Reep6 – Receptor expression-enhancing protein 6, Mus musculus [Q9JM62]

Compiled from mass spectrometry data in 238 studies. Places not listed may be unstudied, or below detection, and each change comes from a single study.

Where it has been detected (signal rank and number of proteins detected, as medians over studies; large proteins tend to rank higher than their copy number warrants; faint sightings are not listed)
* hepatocytes — rank 350 of 3600 (6 studies, 290 to 2000)
* gonadal adipose tissue — rank 590 of 6400 (1 study)
* liver — rank 510 of 4500 (91 studies, middle half 330 to 830)
* MIN6 cells — rank 770 of 8300 (1 study)
* primary hepatocytes — rank 660 of 4900 (2 studies, 310 to 1000)
* intestine — rank 960 of 7600 (3 studies, 690 to 1600)
* retina — rank 660 of 3000 (16 studies, middle half 470 to 850)
* neural retina — rank 970 of 6200 (2 studies, 640 to 1300)
* rod photoreceptors — rank 410 of 1100 (1 study)
* small intestine epithelium — rank 850 of 4200 (2 studies, 470 to 1200)
* small intestine — rank 1100 of 6000 (2 studies)
* epididymal white adipose tissue — rank 1200 of 6700 (2 studies, 760 to 1700)
* sperm — rank 1000 of 4200 (3 studies, 670 to 2000)
* pancreas — rank 1400 of 7000 (3 studies, 1400 to 2400)
* LM3 cells — rank 1500 of 5800 (1 study)
* ileum — rank 1500 of 6100 (1 study)
* visceral adipose tissue — rank 1600 of 6300 (2 studies, 1200 to 2000)
* intestinal organoids — rank 1400 of 4600 (3 studies, 510 to 2100)
* liver-recruited macrophages — rank 1500 of 4600 (1 study)
* jejunum — rank 1700 of 5400 (3 studies, 1000 to 2100)
* mini-oocytes — rank 1900 of 6000 (1 study)
* intestinal crypts — rank 1600 of 3800 (2 studies, 610 to 2500)
* type II pneumocytes — rank 1100 of 1600 (1 study)
* pancreatic islets — rank 2300 of 7200 (4 studies, 730 to 4800)
* gonadal white adipocytes — rank 2400 of 7600 (1 study)
* brown adipose tissue — rank 2100 of 6000 (5 studies, 2000 to 3800)
* Paneth cells (Mus musculus with Salmonella enterica) — rank 1900 of 4600 (1 study)
* Hepa 1-6 cells — rank 2300 of 6100 (2 studies, 400 to 4200)
* lung — rank 2400 of 6800 (10 studies, middle half 1900 to 2800)
* testis — rank 2300 of 6200 (6 studies, 1900 to 4600)
* kidney — rank 2400 of 6000 (13 studies, middle half 2200 to 3500)
* small cell lung cancer cells — rank 2400 of 5700 (1 study)
* full-grown oocytes — rank 2000 of 4200 (1 study)
* Paneth cells — rank 2200 of 4600 (1 study)
* intestinal epithelial cells — rank 2800 of 7300 (1 study)
* subcutaneous white adipose tissue — rank 2700 of 6100 (3 studies, 1800 to 2900)
* subcutaneous adipose tissue — rank 3200 of 8700 (1 study)
* late 2-cell embryo — rank 2500 of 5200 (2 studies, 2300 to 2800)
* late 1-cell embryo — rank 2600 of 5200 (2 studies, 2200 to 2900)
* embryonic stem cells — rank 2900 of 6400 (5 studies, 1500 to 3900)
* large intestine — rank 3100 of 7300 (1 study)
* proximal colon — rank 2900 of 5900 (1 study)
* spleen — rank 3400 of 8300 (5 studies, 2800 to 5500)
* MII oocytes — rank 2700 of 5200 (2 studies, 2300 to 3200)
* alveolar type 2 cells — rank 2300 of 3700 (1 study)
* pancreatic cancer cells — rank 3300 of 7100 (1 study)
* pancreatic epithelial cells — rank 2900 of 5400 (1 study)
* embryo — rank 2900 of 5400 (2 studies, 2600 to 3200)
* left ventricle — rank 2500 of 3800 (2 studies, 1100 to 3900)
* adipose tissue — rank 3300 of 6500 (1 study)
* glomerulus — rank 3500 of 7200 (2 studies, 2900 to 4100)
* Neuro-2a cells — rank 2900 of 4700 (2 studies, 810 to 5000)
* distal colon — rank 3300 of 6000 (1 study)
* kidney tubules — rank 3400 of 6100 (2 studies, 3100 to 3700)
* sciatic nerve — rank 3700 of 7100 (2 studies, 3400 to 4000)
* cortex — rank 3600 of 6700 (1 study)
* RAW264.7 cells — rank 3400 of 5700 (2 studies, 2500 to 4300)
* pancreatic cancer organoids — rank 3200 of 5100 (1 study)
* brain — rank 4200 of 8300 (3 studies, 2800 to 5200)
* stomach — rank 4100 of 7700 (3 studies, 3500 to 4700)
* spermatocytes — rank 4100 of 7000 (1 study)
* colon epithelial cells — rank 3800 of 5800 (2 studies, 2800 to 4800)
* bone marrow — rank 4400 of 7600 (2 studies, 3600 to 5200)
* BMA3.1A7 cells — rank 3800 of 5500 (1 study)
* NIH-3T3 cells — rank 4200 of 6800 (1 study)
* hepatoma cells — rank 4700 of 8600 (1 study)
* astrocytes — rank 4200 of 6800 (2 studies, 3800 to 4700)
* colon — rank 5000 of 8200 (4 studies, 2900 to 6000)
* embryonic fibroblasts — rank 4700 of 6900 (3 studies, 4000 to 6100)
* BV-2 cells — rank 5400 of 8100 (1 study)

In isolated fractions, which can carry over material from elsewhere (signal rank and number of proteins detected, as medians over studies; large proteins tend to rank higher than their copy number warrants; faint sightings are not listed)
* liver, extracellular vesicles — rank 150 of 1400 (1 study)
* liver, membranes — rank 260 of 3500 (1 study)
* liver, cytoplasm — rank 500 of 6600 (1 study)
* liver, mitochondria — rank 320 of 2600 (2 studies, 210 to 420)
* retina, membranes — rank 400 of 2600 (2 studies, 240 to 570)
* retina photoreceptor segments, photoreceptor segments — rank 710 of 3000 (1 study)
* intestinal organoids, mitochondria — rank 740 of 2700 (1 study)
* gonadal white adipocytes, culture medium — rank 1700 of 6900 (1 study)

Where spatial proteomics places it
* endoplasmic reticulum — kidney, liver
* endoplasmic reticulum and golgi apparatus — E14TG2a cells

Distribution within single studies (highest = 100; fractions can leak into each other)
* liver 100, kidney 24, brain 18
* 4-cell embryo 100, late 1-cell embryo 96, late 2-cell embryo 73, 8-cell embryo 56, down to blastocyst 32
* liver 100, kidney 15, brain 14
* liver 100, gonadal adipose tissue 52, small intestine 23, lung 21, down to brain 3
* fractions of 4T1 cells: 2800 g pellet 100, large extracellular vesicles 40, blebbisomes 40, small extracellular vesicles 13, down to motile vesicles 9

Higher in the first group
* single pre-implantation mouse embryos; FOXO inhibitor vs none, both under mTOR inhibitor for 5 days: 2.2× (n=4)
* brown adipose tissue of adult mice; germline Ucp1 knockout vs wild type: 2.4× (n=8)
* brown adipose tissue of mice; Emc3 knockout vs floxed control: 5.2× (n=3)
* mouse embryonic stem cells (E14TG2a) differentiated towards epiblast-like cells; 48 h of epiblast-like cell induction vs untreated: 1.6× (n=4)
* mouse embryonic stem cells (E14TG2a) differentiated towards epiblast-like cells; 72 h of epiblast-like cell induction vs untreated: 1.5× (n=4)
* mouse E14Tg2a embryonic stem cells; serum/LIF steady state vs 2iL ground state: 2.2× (n=3)
* mouse E14Tg2a embryonic stem cells; epiblast-like stem cells (72 h) vs 2iL ground state: 2.2× (n=3)
* mouse E14Tg2a embryonic stem cells; 2iL to serum/LIF for 1 day vs 2iL: 2.3× (n=3)
* mouse E14Tg2a embryonic stem cells; 2iL to serum/LIF for 3 days vs 2iL: 2.9× (n=3)
* mouse E14Tg2a embryonic stem cells; 2iL to serum/LIF for 7 days vs 2iL: 3.7× (n=3)
* gastrocnemius muscle of adult male mice; muscle-specific Taz knockout vs wild type, both on high-fat diet with fish oil: 7.1× (n=4)
* immortalized mouse macrophages (wild type); LPS (6 h) vs untreated: quantified only in WT LPS 6 h (n=3)
* immortalized mouse macrophages (wild type); LPS (24 h) vs untreated: quantified only in WT LPS 24 h (n=3)
* mini-gut organoids grown from mouse Lgr5+ intestinal stem cells in Matrigel; differentiated enterocyte-like state (Wnt inhibition with IWP-2) vs crypt-like state (Wnt stimulation with CHIR99021): 3.6× (n=3)
* mini-gut organoids grown in Matrigel from mouse Lgr5+ intestinal stem cells; differentiated (Wnt inhibition, IWP-2) vs crypt-like (Wnt stimulation, CHIR99021): 3.8× (n=3)
* kidney of C57BL/6J mice; 4 weeks vs 1 week of age: 4.4× (n=10)
* liver of mice; CDAHFD vs regular chow: 1.8× (n=6)
* liver of adult male C57BL/6J mice; high-fat diet alternating with ketogenic diet vs high-fat diet alone: 1.6× (n=2)
* liver of female Lal-/- (lysosomal acid lipase-deficient) mice; lanifibranor (30 mg/kg, 21 days) vs vehicle: 2.9× (n=4)
* pancreatic islets of female mice; beta-cell Vps41 knockout vs floxed control: 1.8× (n=3)
* mouse RAW264.7 macrophage cell line; IFN-γ and LPS (24 h) vs untreated: 3.1× (n=3, technical repeats)
* sorted male germ cells from mouse testis; round spermatids vs late diplotene spermatocytes: 1.6× (n=3)
* small intestinal crypts of young mice; dietary restriction vs ad libitum feeding: 1.6× (n=4)
* subcutaneous white adipose tissue of male C57BL/6J mice; cold (5 °C) vs thermoneutral (30 °C), 3 weeks: 2.7× (n=5)

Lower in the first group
* 3T3-L1 adipocytes differentiated in culture; Lactobacillus reuteri lysate vs untreated, day 8 of differentiation: 1.8× (n=4)
* mouse oocytes and preimplantation embryos; 8-cell embryo vs 4-cell embryo: 1.6× (n=3)
* single pre-implantation mouse embryos; mTOR inhibitor (2 days) vs normal E4.5: 2.7× (n=5)
* single pre-implantation mouse embryos; mTOR inhibitor (5 days) vs normal E4.5: 3.5× (n=4)
* membrane fraction of bone marrow cells from INR leukemic mice co-cultured with bone marrow endothelial cells; Compound 27 Elovl1 inhibitor (7 days) vs vehicle: 2.2× (n=3)
* brown adipose tissue of adult male C57BL/6J mice; diet-induced obesity (high-fat diet) vs normal chow control: quantified only in chow control (n=6)
* C2C12 mouse myoblast cells; Zbed6 knockout vs wild type: 2.5×
* EpCAM+ colonic epithelial cells sorted from distal colon of C57BL/6 mice; wild-type C. rodentium-attached cells (6 dpi) vs uninfected: 2× (n=3)
* EpCAM+ colonic epithelial cells sorted from distal colon of C57BL/6 mice; CRM12 C. rodentium-attached cells (6 dpi) vs uninfected: 1.8× (n=3)
* distal colon of mice; treated vs untreated: 2.1× (n=8)
* epididymal visceral white adipose tissue of mice; 8 weeks high-fat diet vs 8 weeks regular chow: 9.8× (n=5)
* epididymal visceral white adipose tissue of mice; 4 weeks high-fat diet then 4 weeks chow vs 8 weeks regular chow: 17× (n=5)
* mouse embryonic stem cell-derived gastruloids; 72 h vs 0 h: 2.5× (n=3)
* mouse embryonic stem cell-derived gastruloids; 96 h vs 0 h: quantified only in 0 h (n=3)
* mouse embryonic stem cell-derived gastruloids; 120 h vs 0 h: quantified only in 0 h (n=3)
* intestinal epithelial cells isolated from the colon of mice; wild-type Citrobacter rodentium infection vs uninfected: 1.6× (n=2)
* liver of C57BL/6N-background mice; Apc/Smad4 intestinal cancer cachexia vs wild-type littermates, females: 1.7× (n=2)
* liver of C57BL/6N-background mice; Apc/Smad4 intestinal cancer cachexia vs wild-type littermates, males: 1.6× (n=2)
* liver of BALB/c nude mice; SEKI melanoma xenograft cachexia vs tumour-free controls, females: 1.5× (n=2)
* liver of BALB/c nude mice; SEKI melanoma xenograft cachexia vs tumour-free controls, males: 1.4× (n=2)
* liver of male C57BL/6 mice; CCl4 vs olive oil control: 1.4× (n=3)
* liver of LAP-tTA/tetO-MYC mice; MYC-driven hepatocellular carcinoma (MYC on) vs normal liver (MYC off): 3.2× (n=9)
* liver of adult C57BL/6 mice; NRF1 knockout vs control: 1.6× (n=12)
* livers of adult female mice after 24 h fasting; hepatocyte Tsc1 knockout with RagA GTP vs wild type: 1.8× (n=4)
* liver of mice; liver-specific Lonp1 knockout vs wild type: 1.8× (n=3)
* liver of adult male CD2F1 mice; C26 tumour-bearing cachexia vs PBS control, both vehicle-treated: 1.6× (n=4)
* lung tissue of mice; bleomycin vs saline, in Vcan heterozygous mice: 2.7× (n=3)
* lung of adult C57BL/6J mice; bleomycin (21 days) vs PBS, in wild type: 1.3× (n=3)
* mouse MBEC4 brain microvascular endothelial cells; GCN2iB vs DMSO, in normal arginine medium: 1.5× (n=3)
* mouse MBEC4 brain microvascular endothelial cells; GCN2iB vs DMSO, in low arginine medium: 2× (n=3)
* proximal colon of mice; treated vs untreated: 2.4× (n=8)
* neural retina of mice; AdipoR1 knockout vs wild type: 2.3× (n=6)
* retina of dark-reared C57BL/6J mice at about postnatal day 37; rd10 retinal degeneration vs wild type, both dark-reared: 2.6× (n=4)
* retinas of young adult C57BL/6J mice raised in the dark until P28 then in cyclic light; rd10 retinal degeneration vs wild type: quantified only in wild-type (n=6)
* right ventricle of adult mice; chronic hypoxia added to high-fat diet and L-NAME vs high-fat diet and L-NAME alone: 1.9× (n=5)
* sciatic nerve of 4-week-old male mice; spared nerve injury vs sham surgery, 14 days after: 2× (n=6)
* back skin of adult mice; imiquimod with vehicle gel vs vehicle gel only: 1.7× (n=6)
* spleen of C57BL/6J mice; 4 weeks vs 1 week of age: 1.5× (n=10)
* spleen of C57BL/6J mice; 8 weeks vs 4 weeks of age: 2× (n=10)

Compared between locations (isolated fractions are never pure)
* Mus musculus; villi vs crypts, both pair-fed: 3.1× higher (n=7)
* Mus musculus nuclear extract; kidney vs liver, ZT4: 9× lower (n=3)
* Mus musculus nuclear extract; kidney vs liver, ZT7: 5.9× lower (n=3)
* Mus musculus nuclear extract; kidney vs liver, ZT10: 20× lower (n=3)
* Mus musculus; Lgr5-high cells vs Lgr5-low cells: 2.2× lower (n=12)
* Mus musculus; liver vs brain: 5.4× higher (n=2)
* Mus musculus; liver vs brain: 7× higher (n=2)
* Mus musculus membranes; lung vs liver: 4.2× lower (n=3)
* Mus musculus nuclear extract; lung vs liver, ZT7: 4.9× lower (n=3)
* Mus musculus; outer nuclear layer vs photoreceptor segments, in control mice: 2.8× lower (n=6)
* Mus musculus; epithelial cell-enriched fraction vs whole jejunum tissue: 1.8× higher (n=9)